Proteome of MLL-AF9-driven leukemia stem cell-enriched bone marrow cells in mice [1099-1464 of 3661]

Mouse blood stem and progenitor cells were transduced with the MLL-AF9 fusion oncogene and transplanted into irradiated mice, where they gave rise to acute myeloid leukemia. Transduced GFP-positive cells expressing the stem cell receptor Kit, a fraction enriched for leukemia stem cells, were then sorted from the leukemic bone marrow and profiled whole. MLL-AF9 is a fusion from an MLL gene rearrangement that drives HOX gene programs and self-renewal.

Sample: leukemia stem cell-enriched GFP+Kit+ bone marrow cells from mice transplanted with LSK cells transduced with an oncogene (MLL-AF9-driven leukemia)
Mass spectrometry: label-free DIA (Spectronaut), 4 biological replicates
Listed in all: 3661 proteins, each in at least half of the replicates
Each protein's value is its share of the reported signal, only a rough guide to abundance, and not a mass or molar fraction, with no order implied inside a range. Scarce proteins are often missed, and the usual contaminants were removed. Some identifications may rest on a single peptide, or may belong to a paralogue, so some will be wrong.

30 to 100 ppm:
Abl interactor 1 (Abi1) [Q8CBW3]; BRISC complex subunit Abraxas 2 (Abraxas2) [Q3TCJ1]; 3-ketoacyl-CoA thiolase, mitochondrial (Acaa2) [Q8BWT1]; Long-chain specific acyl-CoA dehydrogenase, mitochondrial (Acadl) [P51174]; Medium-chain specific acyl-CoA dehydrogenase, mitochondrial (Acadm) [P45952]; Cytosolic acyl coenzyme A thioester hydrolase (Acot7) [Q91V12]; Actin-like protein 6A (Actl6a) [Q9Z2N8]; Acylphosphatase-1 (Acyp1) [P56376]; Adenosine deaminase (Ada) [P03958]; Alpha-adducin (Add1) [Q9QYC0]; Adhesion G protein-coupled receptor E1 (Adgre1) [Q61549]; Adhesion G protein-coupled receptor E5 (Adgre5) [Q9Z0M6]; ADP-ribosylhydrolase ARH1 (Adprh) [P54923]; Apoptosis-inducing factor 1, mitochondrial (Aifm1) [Q9Z0X1]; Aminoacyl tRNA synthase complex-interacting multifunctional protein 1 (Aimp1) [P31230]; Ankyrin repeat domain-containing protein 13A (Ankrd13a) [Q80UP5]; Annexin A7 (Anxa7) [Q07076]; AP-4 complex subunit epsilon-1 (Ap4e1) [Q80V94]; Acylamino-acid-releasing enzyme (Apeh) [Q8R146]; Adipocyte plasma membrane-associated protein (Apmap) [Q9D7N9]; Apolipoprotein A-I (Apoa1) [Q00623]; Rho GTPase-activating protein 15 (Arhgap15) [Q811M1]; Rho GTPase-activating protein 17 (Arhgap17) [Q3UIA2].
Rho GTPase-activating protein 42 (Arhgap42) [B2RQE8]; Rho guanine nucleotide exchange factor 1 (Arhgef1) [Q61210]; Rho guanine nucleotide exchange factor 7 (Arhgef7) [Q9ES28]; AT-rich interactive domain-containing protein 3A (Arid3a) [Q62431]; cAMP-regulated phosphoprotein 19 (Arpp19) [P56212]; Argininosuccinate lyase (Asl) [Q91YI0]; Arginyl-tRNA--protein transferase 1 (Ate1) [Q9Z2A5]; Sodium/potassium-transporting ATPase subunit alpha-3 (Atp1a3) [Q6PIC6]; V-type proton ATPase subunit C 1 (Atp6v1c1) [Q9Z1G3]; V-type proton ATPase subunit H (Atp6v1h) [Q8BVE3]; Branched-chain-amino-acid aminotransferase, mitochondrial (Bcat2) [O35855]; eIF5-mimic protein 1 (Bzw2) [Q91VK1]; Complement C3 (C3) [P01027]; Cysteine--tRNA ligase, cytoplasmic (Cars1) [Q9ER72]; Caspase-3 (Casp3) [P70677]; Caspase-8 (Casp8) [O89110]; Calpastatin (Cast) [P51125]; E3 ubiquitin-protein ligase CBL (Cbl) [P22682]; Chromobox protein homolog 5 (Cbx5) [Q61686]; Coiled-coil domain-containing protein 50 (Ccdc50) [Q810U5]; CD44 antigen (Cd44) [P15379]; Cyclin-dependent kinase 1 (Cdk1) [P11440]; Cyclin-dependent kinase 18 (Cdk18) [Q04899].
CCAAT/enhancer-binding protein beta (Cebpb) [P28033]; Choline/ethanolaminephosphotransferase 1 (Cept1) [Q8BGS7]; Centrin-2 (Cetn2) [Q9R1K9]; Coiled-coil-helix-coiled-coil-helix domain-containing protein 2 (Chchd2) [Q9D1L0]; MICOS complex subunit Mic19 (Chchd3) [Q9CRB9]; Charged multivesicular body protein 2b (Chmp2b) [Q8BJF9]; Anamorsin (Ciapin1) [Q8WTY4]; Cold-inducible RNA-binding protein (Cirbp) [P60824]; UMP-CMP kinase (Cmpk1) [Q9DBP5]; CCHC-type zinc finger nucleic acid binding protein (Cnbp) [P53996]; Protein canopy homolog 2 (Cnpy2) [Q9QXT0]; Catechol O-methyltransferase (Comt) [O88587]; Cytochrome c oxidase copper chaperone (Cox17) [P56394]; Copine-3 (Cpne3) [Q8BT60]; Cysteine-rich protein 1 (Crip1) [P63254]; Tyrosine-protein kinase CSK (Csk) [P41241]; Casein kinase II subunit beta (Csnk2b) [P67871]; Di-N-acetylchitobiase (Ctbs) [Q8R242]; Lysosomal protective protein (Ctsa) [P16675]; Cathepsin D (Ctsd) [P18242]; Leydig cell tumor 10 kDa protein homolog (D8Ertd738e) [Q8R1F0]; Protein DDI1 homolog 2 (Ddi2) [A2ADY9]; ATP-dependent RNA helicase DDX1 (Ddx1) [Q91VR5].
Probable ATP-dependent RNA helicase DDX46 (Ddx46) [Q569Z5]; Probable ATP-dependent RNA helicase DDX56 (Ddx56) [Q9D0R4]; Density-regulated protein (Denr) [Q9CQJ6]; 7-dehydrocholesterol reductase (Dhcr7) [O88455]; Dehydrogenase/reductase SDR family member 1 (Dhrs1) [Q99L04]; Dehydrogenase/reductase SDR family member 7 (Dhrs7) [Q9CXR1]; Protein diaphanous homolog 1 (Diaph1) [O08808]; Protein diaphanous homolog 3 (Diaph3) [Q9Z207]; H/ACA ribonucleoprotein complex subunit DKC1 (Dkc1) [Q9ESX5]; Dihydrolipoyllysine-residue acetyltransferase component of pyruvate dehydrogenase complex, mitochondrial (Dlat) [Q8BMF4]; DnaJ homolog subfamily A member 1 (Dnaja1) [P63037]; DnaJ homolog subfamily A member 2 (Dnaja2) [Q9QYJ0]; DnaJ homolog subfamily B member 1 (Dnajb1) [Q9QYJ3]; DnaJ homolog subfamily C member 3 (Dnajc3) [Q91YW3]; Deoxynucleotidyltransferase terminal-interacting protein 2 (Dnttip2) [Q8R2M2]; Eukaryotic translation elongation factor 1 epsilon-1 (Eef1e1) [Q9D1M4]; Eukaryotic translation initiation factor 1 (Eif1/Eif1b) [P48024]; Interferon-induced, double-stranded RNA-activated protein kinase (Eif2ak2) [Q03963]; Eukaryotic translation initiation factor 3 subunit F (Eif3f) [Q9DCH4]; Eukaryotic translation initiation factor 5B (Eif5b) [Q05D44]; Eukaryotic translation initiation factor 6 (Eif6) [O55135]; Elongin-B (Elob) [P62869]; Elongin-C (Eloc) [P83940].
Embigin (Emb) [P21995]; Emerin (Emd) [O08579]; Endoplasmic reticulum aminopeptidase 1 (Erap1) [Q9EQH2]; Erlin-2 (Erlin2) [Q8BFZ9]; Extended synaptotagmin-1 (Esyt1) [Q3U7R1]; Protein EVI2B (Evi2b) [Q8VD58]; Histone-lysine N-methyltransferase EZH2 (Ezh2) [Q61188]; Fructose-1,6-bisphosphatase 1 (Fbp1) [Q9QXD6]; Ficolin-2 (Fcn2) [O70497]; Peptidyl-prolyl cis-trans isomerase FKBP1A (Fkbp1a) [P26883]; Peptidyl-prolyl cis-trans isomerase FKBP8 (Fkbp8) [O35465]; Forkhead box protein K1 (Foxk1) [P42128]; Ferritin heavy chain (Fth1) [P09528]; RNA-binding protein FXR2 (Fxr2) [Q9WVR4]; Galactose mutarotase (Galm) [Q8K157]; Transcriptional repressor p66-beta (Gatad2b) [Q8VHR5]; 1,4-alpha-glucan-branching enzyme (Gbe1) [Q9D6Y9]; GDP-L-fucose synthase (Gfus) [P23591]; Lactoylglutathione lyase (Glo1) [Q9CPU0]; Glutaredoxin-3 (Glrx3) [Q9CQM9]; Ganglioside GM2 activator (Gm2a) [Q60648]; Mannose-1-phosphate guanylyltransferase catalytic subunit beta (Gmppb) [Q8BTZ7]; GMP synthase [glutamine-hydrolyzing] (Gmps) [Q3THK7].
Glucosamine-6-phosphate deaminase 1 (Gnpda1) [O88958]; Glycerol-3-phosphate dehydrogenase, mitochondrial (Gpd2) [Q64521]; COP9 signalosome complex subunit 1 (Gps1) [Q99LD4]; Phospholipid hydroperoxide glutathione peroxidase GPX4 (Gpx4) [O70325]; GRIP1-associated protein 1 (Gripap1) [Q8VD04]; General transcription factor IIF subunit 1 (Gtf2f1) [Q3THK3]; Beta-glucuronidase (Gusb) [P12265]; Glycogenin-1 (Gyg1) [Q9R062]; Glycogen [starch] synthase, muscle (Gys1) [Q9Z1E4]; H-2 class I histocompatibility antigen, D-B alpha chain (H2-D1) [P01899]; Hydroxyacyl-coenzyme A dehydrogenase, mitochondrial (Hadh) [Q61425]; Histidine--tRNA ligase, cytoplasmic (Hars1) [Q61035]; Hexokinase-2 (Hk2) [O08528]; High mobility group nucleosome-binding domain-containing protein 5 (Hmgn5) [Q9JL35]; 15-hydroxyprostaglandin dehydrogenase [NAD(+)] (Hpgd) [Q8VCC1]; Heat shock 70 kDa protein 14 (Hspa14) [Q99M31]; Heat shock 70 kDa protein 4L (Hspa4l) [P48722]; Heat shock protein 105 kDa (Hsph1) [Q61699]; Hydrocephalus-inducing protein (Hydin) [Q80W93]; Isoleucine--tRNA ligase, cytoplasmic (Iars1) [Q8BU30]; Isoleucine--tRNA ligase, mitochondrial (Iars2) [Q8BIJ6]; Immunoglobulin superfamily member 6 (Igsf6) [P0C6B7]; Protein Red (Ik) [Q9Z1M8].
Interleukin enhancer-binding factor 3 (Ilf3) [Q9Z1X4]; Scaffold protein ILK (Ilk) [O55222]; Inositol monophosphatase 2 (Impa2) [Q91UZ5]; Ras GTPase-activating-like protein IQGAP2 (Iqgap2) [Q3UQ44]; IST1 homolog (Ist1) [Q9CX00]; Integrin alpha-6 (Itga6) [Q61739]; Isovaleryl-CoA dehydrogenase, mitochondrial (Ivd) [Q9JHI5]; Kinesin-like protein KIF21A (Kif21a) [Q9QXL2]; Kinesin light chain 2 (Klc2) [O88448]; GTPase KRas (Kras) [P32883]; Leucine--tRNA ligase, cytoplasmic (Lars1) [Q8BMJ2]; L-lactate dehydrogenase B chain (Ldhb) [P16125]; Mitochondrial proton/calcium exchanger protein (Letm1) [Q9Z2I0]; Endoplasmic reticulum junction formation protein lunapark (Lnpk) [Q7TQ95]; Lon protease homolog, mitochondrial (Lonp1) [Q8CGK3]; Alpha-2-macroglobulin receptor-associated protein (Lrpap1) [P55302]; U6 snRNA-associated Sm-like protein LSm8 (Lsm8) [Q6ZWM4]; Leukotriene B4 receptor 1 (Ltb4r) [O88855]; Mitotic spindle assembly checkpoint protein MAD2A (Mad2l1) [Q9Z1B5]; Protein mago nashi homolog (Magoh) [P61327]; Mitogen-activated protein kinase 14 (Mapk14) [P47811]; Methionine--tRNA ligase, cytoplasmic (Mars1) [Q68FL6]; Multiple coagulation factor deficiency protein 2 homolog (Mcfd2) [Q8K5B2].
Mini-chromosome maintenance complex-binding protein (Mcmbp) [Q8R3C0]; Mapk-regulated corepressor-interacting protein 1 (Mcrip1) [Q3UGS4]; LRP chaperone MESD (Mesd) [Q9ERE7]; Alpha-1,6-mannosyl-glycoprotein 2-beta-N-acetylglucosaminyltransferase (Mgat2) [Q921V5]; Melanoma inhibitory activity protein 2 (Mia2) [Q91ZV0]; Calcium uptake protein 1, mitochondrial (Micu1) [Q8VCX5]; MOB kinase activator 1B (Mob1b/Mob1a) [Q8BPB0]; Mannosyl-oligosaccharide glucosidase (Mogs) [Q80UM7]; Mortality factor 4-like protein 2 (Morf4l2) [Q9R0Q4]; Large ribosomal subunit protein mL44 (Mrpl44) [Q9CY73]; DNA mismatch repair protein Msh6 (Msh6) [P54276]; Phosphatidylinositol-3,5-bisphosphate 3-phosphatase MTMR3 (Mtmr3) [Q8K296]; Major vault protein (Mvp) [Q9EQK5]; MYG1 exonuclease (Myg1) [Q9JK81]; Unconventional myosin-XVIIIa (Myo18a) [Q9JMH9]; Unconventional myosin-If (Myo1f) [P70248]; N-alpha-acetyltransferase 15, NatA auxiliary subunit (Naa15) [Q80UM3]; N-acylethanolamine-hydrolyzing acid amidase (Naaa) [Q9D7V9]; Nicotinamide phosphoribosyltransferase (Nampt) [Q99KQ4]; Asparagine--tRNA ligase, cytoplasmic (Nars1) [Q8BP47]; NAD(P)H-hydrate epimerase (Naxe) [Q8K4Z3]; Neural cell adhesion molecule 1 (Ncam1) [P13595]; NADH dehydrogenase [ubiquinone] 1 alpha subcomplex subunit 2 (Ndufa2) [Q9CQ75].
NADH dehydrogenase [ubiquinone] 1 beta subcomplex subunit 6 (Ndufb6) [Q3UIU2]; Ubiquitin-like protein NEDD8 (Nedd8) [P29595]; Negative elongation factor B (Nelfb) [Q8C4Y3]; NmrA-like family domain-containing protein 1 (Nmral1) [Q8K2T1]; NAD(P) transhydrogenase, mitochondrial (Nnt) [Q61941]; U3 small nucleolar RNA-associated protein NOL7 (Nol7) [Q9D7Z3]; Nucleolar protein 58 (Nop58) [Q6DFW4]; NPC intracellular cholesterol transporter 2 (Npc2) [Q9Z0J0]; Puromycin-sensitive aminopeptidase (Npepps) [Q11011]; Vesicle-fusing ATPase (Nsf) [P46460]; NudC domain-containing protein 2 (Nudcd2) [Q9CQ48]; ADP-sugar pyrophosphatase (Nudt5) [Q9JKX6]; Nuclear pore membrane glycoprotein 210 (Nup210) [Q9QY81]; Nuclear pore complex protein Nup214 (Nup214) [Q80U93]; Nuclear pore glycoprotein p62 (Nup62) [Q63850]; Nuclear transport factor 2 (Nutf2) [P61971]; Ubiquitin thioesterase OTUB1 (Otub1) [Q7TQI3]; Succinyl-CoA:3-ketoacid coenzyme A transferase 1, mitochondrial (Oxct1) [Q9D0K2]; Prolyl 3-hydroxylase 2 (P3h2) [Q8CG71]; Protein kinase C and casein kinase substrate in neurons protein 2 (Pacsin2) [Q9WVE8]; Platelet-activating factor acetylhydrolase IB subunit beta (Pafah1b1) [P63005]; Paralemmin-1 (Palm) [Q9Z0P4]; Gamma-parvin (Parvg) [Q9ERD8].
PCNA-associated factor (Pclaf) [Q9CQX4]; 28 kDa heat- and acid-stable phosphoprotein (Pdap1) [Q3UHX2]; cGMP-dependent 3',5'-cyclic phosphodiesterase (Pde2a) [Q922S4]; Pyruvate dehydrogenase E1 component subunit alpha, somatic form, mitochondrial (Pdha1) [P35486]; Prefoldin subunit 1 (Pfdn1) [Q9CWM4]; Phosphopentomutase (Pgm2) [Q7TSV4]; Membrane-associated progesterone receptor component 1 (Pgrmc1) [O55022]; Phosphatidylinositol 3-kinase regulatory subunit alpha (Pik3r1) [P26450]; Paired immunoglobulin-like type 2 receptor beta-2 (Pilrb2/Pilrb) [Q2YFS1]; Peptidyl-prolyl cis-trans isomerase NIMA-interacting 4 (Pin4) [Q9CWW6]; Paired immunoglobulin-like receptor B (Pirb) [P97484]; Phosphatidylinositol transfer protein alpha isoform (Pitpna) [P53810]; Serine/threonine-protein kinase N1 (Pkn1) [P70268]; 1-phosphatidylinositol 4,5-bisphosphate phosphodiesterase gamma-2 (Plcg2) [Q8CIH5]; Pinin (Pnn) [O35691]; DNA-directed RNA polymerase II subunit RPB3 (Polr2c) [P97760]; DNA-directed RNA polymerases I, II, and III subunit RPABC4 (Polr2k) [Q63871]; Serum paraoxonase/lactonase 3 (Pon3) [Q62087]; Inorganic pyrophosphatase (Ppa1) [Q9D819]; Serine/threonine-protein phosphatase PP1-gamma catalytic subunit (Ppp1cc) [P63087]; Serine/threonine-protein phosphatase 4 regulatory subunit 3A (Ppp4r3a) [Q6P2K6]; Serine/threonine-protein phosphatase 5 (Ppp5c) [Q60676]; Polyglutamine-binding protein 1 (Pqbp1) [Q91VJ5].
PML-RARA-regulated adapter molecule 1 (Pram1) [Q6BCL1]; cAMP-dependent protein kinase catalytic subunit alpha (Prkaca) [P05132]; cAMP-dependent protein kinase catalytic subunit beta (Prkacb) [P68181]; cAMP-dependent protein kinase type I-alpha regulatory subunit (Prkar1a) [Q9DBC7]; Protein kinase C beta type (Prkcb) [P68404]; U4/U6 small nuclear ribonucleoprotein Prp3 (Prpf3) [Q922U1]; Pre-mRNA-processing factor 40 homolog A (Prpf40a) [Q9R1C7]; Phosphoribosyl pyrophosphate synthase-associated protein 2 (Prpsap2) [Q8R574]; Phosphoserine aminotransferase (Psat1) [Q99K85]; Proteasome subunit beta type-2 (Psmb2) [Q9R1P3]; 26S proteasome non-ATPase regulatory subunit 11 (Psmd11) [Q8BG32]; 26S proteasome non-ATPase regulatory subunit 12 (Psmd12) [Q9D8W5]; 26S proteasome non-ATPase regulatory subunit 5 (Psmd5) [Q8BJY1]; Tyrosine-protein phosphatase non-receptor type 11 (Ptpn11) [P35235]; Pumilio homolog 2 (Pum2) [Q80U58]; PWWP domain-containing protein 2A (Pwwp2a) [Q69Z61]; UPF0688 protein C1orf174 homolog (Q80WR5); Ras-related protein Rab-18 (Rab18) [P35293]; Ras-related protein Rab-8A (Rab8a) [P55258]; DNA repair protein RAD50 (Rad50) [P70388]; Ras-related protein Ral-B (Ralb) [Q9JIW9]; E3 SUMO-protein ligase RanBP2 (Ranbp2) [Q9ERU9]; Ran-binding protein 3 (Ranbp3) [Q9CT10].
Arginine--tRNA ligase, cytoplasmic (Rars1) [Q9D0I9]; Ras association domain-containing protein 2 (Rassf2) [Q8BMS9]; Splicing factor 45 (Rbm17) [Q8JZX4]; Pre-mRNA-splicing factor RBM22 (Rbm22) [Q8BHS3]; RNA-binding protein 25 (Rbm25) [B2RY56]; Regulator of chromosome condensation (Rcc1) [Q8VE37]; Receptor expression-enhancing protein 5 (Reep5) [Q60870]; Replication factor C subunit 5 (Rfc5) [Q9D0F6]; Regulator of G-protein signaling 19 (Rgs19) [Q9CX84]; GTP-binding protein Rheb (Rheb) [Q921J2]; Receptor-interacting serine/threonine-protein kinase 3 (Ripk3) [Q9QZL0]; E3 ubiquitin-protein ligase BRE1B (Rnf40) [Q3U319]; RNA-binding protein with serine-rich domain 1 (Rnps1) [Q99M28]; Large ribosomal subunit protein eL43 (Rpl37a) [P61514]; Small ribosomal subunit protein eS24 (Rps24) [P62849]; Ribosomal protein S6 kinase alpha-2 (Rps6ka2) [Q9WUT3]; Ribosomal protein S6 kinase alpha-3 (Rps6ka3) [P18654]; Ribosomal L1 domain-containing protein 1 (Rsl1d1) [Q8BVY0]; Ras suppressor protein 1 (Rsu1) [Q01730]; RNA transcription, translation and transport factor protein (RTRAF) [Q9CQE8]; RUN and FYVE domain-containing protein 1 (Rufy1) [Q8BIJ7]; Protein S100-A6 (S100a6) [P14069]; Serine--tRNA ligase, cytoplasmic (Sars1) [P26638].
Secretory carrier-associated membrane protein 3 (Scamp3) [O35609]; Signal peptidase complex catalytic subunit SEC11C (Sec11c) [Q9D8V7]; Vesicle-trafficking protein SEC22b (Sec22b) [O08547]; Septin-5 (Septin5) [Q9Z2Q6]; Alpha-1-antitrypsin 1-4 (Serpina1d) [Q00897]; Serpin B10 (Serpinb10) [Q8K1K6]; Splicing factor 3A subunit 3 (Sf3a3) [Q9D554]; Splicing factor 3B subunit 5 (Sf3b5) [Q923D4]; SH3-containing GRB2-like protein 3-interacting protein 1 (Sgip1) [Q8VD37]; Small glutamine-rich tetratricopeptide repeat-containing protein alpha (Sgta) [Q8BJU0]; Sialoadhesin (Siglec1) [Q62230]; Signal-induced proliferation-associated protein 1 (Sipa1) [P46062]; S-phase kinase-associated protein 1 (Skp1) [Q9WTX5]; Tricarboxylate transport protein, mitochondrial (Slc25a1) [Q8JZU2]; Amino acid transporter heavy chain SLC3A2 (Slc3a2) [P10852]; Mothers against decapentaplegic homolog 2 (Smad2/Smad3/Smad9) [Q62432]; Stromal membrane-associated protein 1 (Smap1) [Q91VZ6]; SWI/SNF-related matrix-associated actin-dependent regulator of chromatin subfamily A member 2 (Smarca2) [Q6DIC0]; SWI/SNF-related matrix-associated actin-dependent regulator of chromatin subfamily D member 2 (Smarcd2) [Q99JR8]; Structural maintenance of chromosomes protein 1B (Smc1b) [Q920F6]; Small nuclear ribonucleoprotein Sm D1 (Snrpd1) [P62315]; Small nuclear ribonucleoprotein G (Snrpg) [P62309]; Sorting nexin-27 (Snx27) [Q3UHD6].
Sorting nexin-6 (Snx6) [Q6P8X1]; Sorting nexin-9 (Snx9) [Q91VH2]; Protein SON (Son) [Q9QX47]; Sp110 nuclear body protein (Sp110) [Q8BVK9]; Cytospin-B (Specc1) [Q5SXY1]; Spermidine synthase (Srm) [Q64674]; Signal recognition particle subunit SRP68 (Srp68) [Q8BMA6]; Serine/arginine-rich splicing factor 5 (Srsf5) [O35326]; Protein SSXT (Ss18) [Q62280]; FACT complex subunit SSRP1 (Ssrp1) [Q08943]; Signal transducer and activator of transcription 3 (Stat3) [P42227]; Stromal interaction molecule 1 (Stim1) [P70302]; Stomatin-like protein 2, mitochondrial (Stoml2) [Q99JB2]; Syntaxin-12 (Stx12) [Q9ER00]; Syntaxin-binding protein 3 (Stxbp3) [Q60770]; Syntaxin-binding protein 5 (Stxbp5) [Q8K400]; Protein SGT1 homolog (Sugt1) [Q9CX34]; Small ubiquitin-related modifier 2 (Sumo2) [P61957]; Transcription elongation factor SPT5 (Supt5h) [O55201]; Nesprin-1 (Syne1) [Q6ZWR6]; TBC1 domain family member 8B (Tbc1d8b) [A3KGB4]; Testin (Tes) [P47226]; TIP41-like protein (Tiprl) [Q8BH58].
Thioredoxin-related transmembrane protein 4 (Tmx4) [Q8C0L0]; Toll-interacting protein (Tollip) [Q9QZ06]; Target of Myb1 membrane trafficking protein (Tom1) [O88746]; Mitochondrial import receptor subunit TOM34 (Tomm34) [Q9CYG7]; Mitochondrial import receptor subunit TOM70 (Tomm70) [Q9CZW5]; Torsin-1A-interacting protein 1 (Tor1aip1) [Q921T2]; Tumor protein D54 (Tpd52l2) [Q9CYZ2]; Heat shock protein 75 kDa, mitochondrial (Trap1) [Q9CQN1]; Trafficking protein particle complex subunit 13 (Trappc13) [Q3TIR1]; E3 ubiquitin-protein ligase TRIP12 (Trip12) [G5E870]; Telomerase RNA component interacting RNase (Trir) [Q9D735]; Multifunctional methyltransferase subunit TRM112-like protein (Trmt112) [Q9DCG9]; Tetratricopeptide repeat protein 23 (Ttc23) [Q8CHY7]; Elongation factor Tu, mitochondrial (Tufm) [Q8BFR5]; Thioredoxin domain-containing protein 12 (Txndc12) [Q9CQU0]; Ubiquitin-conjugating enzyme E2 D2 (Ube2d2) [P62838]; Ubiquitin-conjugating enzyme E2 K (Ube2k) [P61087]; Ubiquitin-conjugating enzyme E2 L3 (Ube2l3) [P68037]; UBX domain-containing protein 1 (Ubxn1) [Q922Y1]; Ubiquitin carboxyl-terminal hydrolase isozyme L5 (Uchl5) [Q9WUP7]; E3 UFM1-protein ligase 1 (Ufl1) [Q8CCJ3]; E3 ubiquitin-protein ligase UHRF1 (Uhrf1) [Q8VDF2]; Uridine phosphorylase 2 (Upp2) [Q8CGR7].
Cytochrome b-c1 complex subunit Rieske, mitochondrial (Uqcrfs1) [Q9CR68]; Cytochrome b-c1 complex subunit 6, mitochondrial (Uqcrh) [P99028]; General vesicular transport factor p115 (Uso1) [Q9Z1Z0]; Ubiquitin carboxyl-terminal hydrolase 7 (Usp7) [Q6A4J8]; Vacuolar protein sorting-associated protein 29 (Vps29) [Q9QZ88]; Vacuolar protein-sorting-associated protein 36 (Vps36) [Q91XD6]; Vacuolar protein sorting-associated protein 4B (Vps4b) [P46467]; V-type immunoglobulin domain-containing suppressor of T-cell activation (Vsir) [Q9D659]; Vesicle transport through interaction with t-SNAREs homolog 1A (Vti1a) [O89116]; Actin nucleation-promoting factor WAS (Was) [P70315]; Actin-binding protein WASF2 (Wasf2) [Q8BH43]; WD repeat and HMG-box DNA-binding protein 1 (Wdhd1) [P59328]; WD repeat-containing protein 5 (Wdr5) [P61965]; Exportin-5 (Xpo5) [Q924C1]; 5'-3' exoribonuclease 2 (Xrn2) [Q9DBR1]; Y-box-binding protein 3 (Ybx3) [Q9JKB3]; YEATS domain-containing protein 4 (Yeats4) [Q9CR11]; YTH domain-containing family protein 3 (Ythdf3) [Q8BYK6]; Zinc finger CCCH domain-containing protein 4 (Zc3h4) [Q6ZPZ3]; Zinc finger CCCH-type antiviral protein 1 (Zc3hav1) [Q3UPF5]; Zinc finger RNA-binding protein (Zfr) [O88532].